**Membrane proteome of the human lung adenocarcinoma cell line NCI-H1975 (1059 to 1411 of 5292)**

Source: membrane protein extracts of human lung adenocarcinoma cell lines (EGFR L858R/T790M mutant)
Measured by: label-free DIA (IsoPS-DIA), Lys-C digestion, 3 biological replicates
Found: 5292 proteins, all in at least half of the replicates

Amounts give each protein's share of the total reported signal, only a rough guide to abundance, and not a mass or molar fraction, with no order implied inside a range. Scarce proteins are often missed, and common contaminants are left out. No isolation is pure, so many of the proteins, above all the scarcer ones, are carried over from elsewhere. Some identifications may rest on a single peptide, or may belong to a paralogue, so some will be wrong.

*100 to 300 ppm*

| Symbol | Accession |
| --- | --- |
| AARS1 | P49588 |
| ABCG2 | Q9UNQ0 |
| ACIN1 | Q9UKV3 |
| AFDN | P55196 |
| AREL1 | O15033 |
| ARL6IP5 | O75915 |
| ATAD3B | Q5T9A4 |
| CA12 | O43570 |
| CLU | P10909 |
| CPT1A | P50416 |
| CSNK1A1 | P48729 |
| DIMT1 | Q9UNQ2 |
| DIP2A | Q14689 |
| DNM2 | P50570 |
| DPM1 | O60762 |
| EPB41L2 | O43491 |
| ERP29 | P30040 |
| ETF1 | P62495 |
| GALNT3 | Q14435 |
| GNAZ | P19086 |
| GTPBP4 | Q9BZE4 |
| HMOX2 | P30519 |
| KIR3DL1 | P43629 |
| LRRC8E | Q6NSJ5 |
| MARCKSL1 | P49006 |
| NCAPD2 | Q15021 |
| NLRP5 | P59047 |
| NOC3L | Q8WTT2 |
| PCYOX1 | Q9UHG3 |
| PGD | P52209 |
| PIGK | Q92643 |
| PLS3 | P13797 |
| PPA1 | Q15181 |
| PRDX3 | P30048 |
| PTPRE | P23469 |
| RBM43 | Q6ZSC3 |
| ROR1 | Q01973 |
| RPS15 | P62841 |
| RTRAF | Q9Y224 |
| S100A16 | Q96FQ6 |
| SETSIP/SET | P0DME0 |
| SLC5A3 | P53794 |
| SLC9A7 | Q96T83 |
| SNTB2 | Q13425 |
| SPCS3 | P61009 |
| STK10 | O94804 |
| SUCLG1 | P53597 |
| TCERG1 | O14776 |
| TFAM | Q00059 |
| TMEM106B | Q9NUM4 |
| UBE3C | Q15386 |
| USP10 | Q14694 |
| VPS4B | O75351 |
| WDHD1 | O75717 |

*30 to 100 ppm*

| Gene name | Accession |
| --- | --- |
| ABI2 | Q9NYB9 |
| ACAA2 | P42765 |
| ACAD9 | Q9H845 |
| ACADM | P11310 |
| ACOT9 | Q9Y305 |
| ACTR1A | P61163 |
| ADGRG1 | Q9Y653 |
| ADH5 | P11766 |
| AFG3L2 | Q9Y4W6 |
| AGTRAP | Q6RW13 |
| AIMP2 | Q13155 |
| AK4 | P27144 |
| ALDH3A2 | P51648 |
| ALDOC | P09972 |
| ALG2 | Q9H553 |
| ALG8 | Q9BVK2 |
| ANKIB1 | Q9P2G1 |
| ANTXR2 | P58335 |
| ANXA3 | P12429 |
| AP1G1 | O43747 |
| AP1G2 | O75843 |
| AP2A1 | O95782 |
| APEH | P13798 |
| ARAF | P10398 |
| ARCN1 | P48444 |
| ARF3/ARF1 | P61204 |
| ARHGDIA | P52565 |
| ATAD3A | Q9NVI7 |
| ATL1 | Q8WXF7 |
| ATP11B | Q9Y2G3 |
| ATP12A | P54707 |
| ATP5ME | P56385 |
| BCLAF1 | Q9NYF8 |
| BCS1L | Q9Y276 |
| BMS1 | Q14692 |
| BTF3 | P20290 |
| BUB3 | O43684 |
| C1GALT1C1 | Q96EU7 |
| CARM1 | Q86X55 |
| CD164 | Q04900 |
| CD320 | Q9NPF0 |
| CD46 | P15529 |
| CD74 | P04233 |
| CDC37 | Q16543 |
| CDH3 | P22223 |
| CEMIP2 | Q9UHN6 |
| CERS2 | Q96G23 |
| CHD4 | Q14839 |
| CISD1 | Q9NZ45 |
| CKAP5 | Q14008 |
| CLIC4 | Q9Y696 |
| COL15A1 | P39059 |
| COLGALT1 | Q8NBJ5 |
| CPNE8 | Q86YQ8 |
| CSDE1 | O75534 |
| CSNK2A1 | P68400 |
| CSTB | P04080 |
| CTDSP1 | Q9GZU7 |
| CTSB | P07858 |
| CYB5A | P00167 |
| CYP20A1 | Q6UW02 |
| DAAM1 | Q9Y4D1 |
| DAP3 | P51398 |
| DDX23 | Q9BUQ8 |
| DDX50 | Q9BQ39 |
| DENND11 | A4D1U4 |
| DHCR24 | Q15392 |
| DHRS7 | Q9Y394 |
| DIP2B | Q9P265 |
| DNAJA2 | O60884 |
| DNAJB11 | Q9UBS4 |
| DNAJC13 | O75165 |
| DNASE1L1 | P49184 |
| DNM3 | Q9UQ16 |
| DOCK7 | Q96N67 |
| DRG1 | Q9Y295 |
| DST | Q03001 |
| DYNC1LI2 | O43237 |
| EBP | Q15125 |
| ECPAS | Q5VYK3 |
| EFHD2 | Q96C19 |
| EIF3D | O15371 |
| EIF3E | P60228 |
| EIF4A3 | P38919 |
| ELAC2 | Q9BQ52 |
| ERGIC3 | Q9Y282 |
| EVI2B | P34910 |
| EXOC3 | O60645 |
| EXOC5 | O00471 |
| EXOC7 | Q9UPT5 |
| EXOSC3 | Q9NQT5 |
| FAH | P16930 |
| FAM120A | Q9NZB2 |
| FAR1 | Q8WVX9 |
| FERMT2 | Q96AC1 |
| FMNL3 | Q8IVF7 |
| FUNDC2 | Q9BWH2 |
| G6PD | P11413 |
| GABARAPL1 | Q9H0R8 |
| GAR1 | Q9NY12 |
| GBF1 | Q92538 |
| GFPT1 | Q06210 |
| GLG1 | Q92896 |
| GMPPA | Q96IJ6 |
| GNS | P15586 |
| GOLM1 | Q8NBJ4 |
| GOLM2 | Q6P4E1 |
| GOLT1B | Q9Y3E0 |
| GPNMB | Q14956 |
| GPR39 | O43194 |
| GRHPR | Q9UBQ7 |
| GTPBP1 | O00178 |
| H1-1 | Q02539 |
| HARS1 | P12081 |
| HCFC1 | P51610 |
| HDLBP | Q00341 |
| HLA-B | P01889 |
| HNRNPF | P52597 |
| HNRNPH1 | P31943 |
| HPCAL1 | P37235 |
| HPRT1 | P00492 |
| IGF1R | P08069 |
| IGF2BP2 | Q9Y6M1 |
| IKBIP | Q70UQ0 |
| IKBKB | O14920 |
| IPO7 | O95373 |
| ISG15 | P05161 |
| ITGB3 | P05106 |
| ITPR3 | Q14573 |
| KATNAL2 | Q8IYT4 |
| KHSRP | Q92945 |
| KIF23 | Q02241 |
| KIF4A | O95239 |
| LAMTOR2 | Q9Y2Q5 |
| LARP7 | Q4G0J3 |
| LLPH | Q9BRT6 |
| LNPK | Q9C0E8 |
| LPCAT1 | Q8NF37 |
| LPCAT3 | Q6P1A2 |
| LUC7L2 | Q9Y383 |
| LYAR | Q9NX58 |
| MACF1 | Q9UPN3 |
| MAIP1 | Q8WWC4 |
| MAN1A1 | P33908 |
| MAP4K4 | O95819 |
| MARK2 | Q7KZI7 |
| MCU | Q8NE86 |
| MPC2 | O95563 |
| MPP1 | Q00013 |
| MRPL37 | Q9BZE1 |
| MRPL44 | Q9H9J2 |
| MRPL47 | Q9HD33 |
| MRPS10 | P82664 |
| MRPS22 | P82650 |
| MT-CO2 | P00403 |
| MTCH1 | Q9NZJ7 |
| MTDH | Q86UE4 |
| MTIF2 | P46199 |
| MYL12B/MYL12A/MYL9 | O14950 |
| MYO10 | Q9HD67 |
| NASP | P49321 |
| NCBP1 | Q09161 |
| NCOA4 | Q13772 |
| NDUFAF2 | Q8N183 |
| NECTIN2 | Q92692 |
| NEK9 | Q8TD19 |
| NENF | Q9UMX5 |
| NF2 | P35240 |
| NHS | Q6T4R5 |
| NME1 | P15531 |
| NOC4L | Q9BVI4 |
| NONO | Q15233 |
| NRF1 | Q16656 |
| NUMA1 | Q14980 |
| NUP107 | P57740 |
| NUP155 | O75694 |
| OSTC | Q9NRP0 |
| PACSIN2 | Q9UNF0 |
| PAFAH1B2 | P68402 |
| PAK6 | Q9NQU5 |
| PAPSS2 | O95340 |
| PARP4 | Q9UKK3 |
| PCNA | P12004 |
| PDHA1 | P08559 |
| PDLIM7 | Q9NR12 |
| PDS5B | Q9NTI5 |
| PIGG | Q5H8A4 |
| PKP3 | Q9Y446 |
| PLEKHH3 | Q7Z736 |
| PLOD1 | Q02809 |
| POLR1A | O95602 |
| POLR2A | P24928 |
| POP1 | Q99575 |
| PPFIA1 | Q13136 |
| PRC1 | O43663 |
| PRDX2 | P32119 |
| PRDX5 | P30044 |
| PRPF3 | O43395 |
| PRPF38A | Q8NAV1 |
| PSMB2 | P49721 |
| PSMB3 | P49720 |
| PSMB5 | P28074 |
| PSMB7 | Q99436 |
| PSMC4 | P43686 |
| PSMD1 | Q99460 |
| PSMD12 | O00232 |
| PSMD13 | Q9UNM6 |
| PSMD14 | O00487 |
| PSMD3 | O43242 |
| PSMD7 | P51665 |
| PTK7 | Q13308 |
| PTPRS | Q13332 |
| PYCR1 | P32322 |
| PYCR2 | Q96C36 |
| RAB21 | Q9UL25 |
| RAB23 | Q9ULC3 |
| RAB29 | O14966 |
| RAB5A | P20339 |
| RAB5B | P61020 |
| RAD21 | O60216 |
| RALY | Q9UKM9 |
| RCN1 | Q15293 |
| RFC3 | P40938 |
| RGS19 | P49795 |
| RHOT2 | Q8IXI1 |
| RPL35 | P42766 |
| RPS10 | P46783 |
| RTN3 | O95197 |
| RTN4 | Q9NQC3 |
| RUVBL2 | Q9Y230 |
| S100A6 | P06703 |
| S100P | P25815 |
| SCAMP1 | O15126 |
| SEC31A | O94979 |
| SEC63 | Q9UGP8 |
| SFXN3 | Q9BWM7 |
| SLC20A1 | Q8WUM9 |
| SLC22A3 | O75751 |
| SLC25A12 | O75746 |
| SLC27A4 | Q6P1M0 |
| SLC2A3 | P11169 |
| SLC2A5 | P22732 |
| SLC38A1 | Q9H2H9 |
| SLC38A2 | Q96QD8 |
| SLC39A3 | Q9BRY0 |
| SLC39A6 | Q13433 |
| SLC9A1 | P19634 |
| SLTM | Q9NWH9 |
| SMCHD1 | A6NHR9 |
| SNRNP40 | Q96DI7 |
| SNRPD2 | P62316 |
| SNX27 | Q96L92 |
| SNX3 | O60493 |
| SORD | Q00796 |
| SPAG9 | O60271 |
| SPECC1 | Q5M775 |
| SRP9 | P49458 |
| SRPRA | P08240 |
| SSB | P05455 |
| STAT3 | P40763 |
| STC1 | P52823 |
| STRAP | Q9Y3F4 |
| STT3A | P46977 |
| SUB1 | P53999 |
| SVIP | Q8NHG7 |
| TAOK1 | Q7L7X3 |
| TARDBP | Q13148 |
| TBRG4 | Q969Z0 |
| TES | Q9UGI8 |
| TGFBI | Q15582 |
| TGOLN2 | O43493 |
| THBS1 | P07996 |
| THOC1 | Q96FV9 |
| TIMMDC1 | Q9NPL8 |
| TJP1 | Q07157 |
| TJP2 | Q9UDY2 |
| TM9SF1 | O15321 |
| TMED4 | Q7Z7H5 |
| TMED7 | Q9Y3B3 |
| TMEM230 | Q96A57 |
| TMEM50A | O95807 |
| TRAF7 | Q6Q0C0 |
| TRIM33 | Q9UPN9 |
| TSPAN9 | O75954 |
| TUBA3C/TUBA3D | P0DPH7 |
| TWF1 | Q12792 |
| UBA6 | A0AVT1 |
| UBE2M | P61081 |
| UGP2 | Q16851 |
| UNC45A | Q9H3U1 |
| UPP1 | Q16831 |
| UQCRFS1 | P47985 |
| USP24 | Q9UPU5 |
| VPS26A | O75436 |
| YARS1 | P54577 |
| YWHAG | P61981 |
| YWHAH | Q04917 |
| ZC3H14 | Q6PJT7 |
| ZW10 | O43264 |